**Copper transport protein CCH (CCH), Arabidopsis thaliana**

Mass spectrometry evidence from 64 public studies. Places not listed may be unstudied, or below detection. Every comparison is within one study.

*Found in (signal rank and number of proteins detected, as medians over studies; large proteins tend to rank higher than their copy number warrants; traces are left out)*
cultured cells; no. 370 of 3500 (3 studies, 370 to 2000)
seedling; no. 390 of 3800 (19 studies, middle half 220 to 770)
whole plant; no. 520 of 4600 (5 studies, 71 to 880)
leaf; no. 390 of 2000 (16 studies, middle half 300 to 450)
rosette; no. 510 of 2500 (5 studies, 310 to 850)
root; no. 730 of 4800 (7 studies, 51 to 3600)
leaf epidermis; no. 820 of 3700 (1 study)
shoot; no. 860 of 4100 (6 studies, 120 to 1900)
leaf epidermis (Arabidopsis thaliana with Fusarium graminearum); no. 1000 of 3600 (1 study)
seedling (Arabidopsis thaliana with Actinacidiphila bryophytorum); no. 1000 of 2400 (1 study)
cell suspension culture; no. 1600 of 4800 (1 study)
seedling (Arabidopsis thaliana with Actinacidiphila cocklensis); no. 1100 of 2400 (1 study)
seed; no. 5400 of 7800 (1 study)

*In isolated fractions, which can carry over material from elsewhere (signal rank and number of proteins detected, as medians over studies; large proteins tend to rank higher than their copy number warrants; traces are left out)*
leaf, endogenous peptides; no. 41 of 180 (1 study)
seedling, heat-stable proteome; no. 140 of 650 (1 study)
hypocotyl, cytosol; no. 310 of 2900 (1 study)
leaf, membranes; no. 560 of 2600 (1 study)

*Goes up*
YFP-AFP2 overexpression vs dwa1 dwa2 double mutant, both in dwa1 dwa2 background, in dry seeds of Arabidopsis thaliana: 4.9-fold (n=3)
top1top2 double knockout vs wild type Col-0, in endogenous peptides extracted from leaves of 6-week-old Arabidopsis thaliana plants: 2-fold (n=3)
10 mM KNO3 vs 1 mM KNO3, in Col-0 wild type, in roots of 11-day-old Arabidopsis thaliana seedlings: 1.6-fold (n=4)
10 mM KNO3 vs 1 mM KNO3, in anac mutant, in roots of 11-day-old Arabidopsis thaliana seedlings: 5-fold (n=3)
96 h white light vs 0 h (etiolated), in whole seedlings of Arabidopsis thaliana Col-0 grown 3 days in the dark: 1.6-fold (n=3)
nitrogen starvation vs control with nitrogen, in atg8 nine-gene mutant, in Arabidopsis thaliana plants: 1.7-fold (n=4)

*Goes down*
phosphate vs phosphate-starved, in Arabidopsis thaliana suspension cell cultures: 1.9-fold (n=4)
phosphite vs phosphate-starved, in Arabidopsis thaliana suspension cell cultures: 1.8-fold (n=4)
8 h high light vs normal light, in leaves of 5-week-old Arabidopsis thaliana Col-0 plants: 1.7-fold (n=4)
G. diazotrophicus PAL5 volatiles (21 days) vs no volatiles, in roots of Arabidopsis thaliana seedlings: 2.1-fold (n=3)
150 mM NaCl for 2 days vs untreated, in Col-0, in seedlings of Arabidopsis thaliana Col-0: 2.5-fold (n=3)
48 h phosphate resupply vs continued phosphate starvation, in shoots of Arabidopsis thaliana seedlings: 1.9-fold (n=4)

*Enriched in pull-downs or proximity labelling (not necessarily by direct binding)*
K48-linked tetraubiquitin pull-down vs monoubiquitin, in pull-downs from leaves of four-week-old Arabidopsis thaliana plants 24 h after spraying with 0.5 mM salicylic acid: quantified only in K48 chains (n=3)

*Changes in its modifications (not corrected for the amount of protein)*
K110 ubiquitination (K-ε-GG) (O82089): dexamethasone (10 µM, 6 h, VND7 induction) vs mock, in VND7-VP16-GR line, in 10-day-old Arabidopsis thaliana seedlings: 1.8-fold higher (n=4)
K117 ubiquitination (K-ε-GG) (O82089): dexamethasone (10 µM, 6 h, VND7 induction) vs mock, in VND7-VP16-GR line, in 10-day-old Arabidopsis thaliana seedlings: 1.6-fold higher (n=4)
K76 ubiquitination (K-ε-GG) (O82089): dexamethasone (10 µM, 6 h, VND7 induction) vs mock, in VND7-VP16-GR line, in 10-day-old Arabidopsis thaliana seedlings: 1.7-fold higher (n=4)